ras-2, GTP binding protein, Caenorhabditis elegans

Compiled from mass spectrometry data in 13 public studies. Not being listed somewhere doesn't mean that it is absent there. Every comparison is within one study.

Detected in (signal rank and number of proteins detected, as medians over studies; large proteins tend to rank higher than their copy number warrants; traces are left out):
whole organism: #1700 of 4500 (4 studies, 1500 to 3500)
dauer larva: #1500 of 3100 (1 study)
whole animal: #2400 of 5500 (2 studies, 1900 to 2800)
larva: #1800 of 3300 (1 study)
whole body: #2300 of 5100 (4 studies, 2100 to 2900)
young adult: #2400 of 5200 (2 studies, 2000 to 2800)

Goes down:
1-day-old adult Caenorhabditis elegans sek-1 mutant worms; cisplatin (300 ug/ml, 6 h) vs untreated, in sek-1 mutants: 1.3-fold (n=4)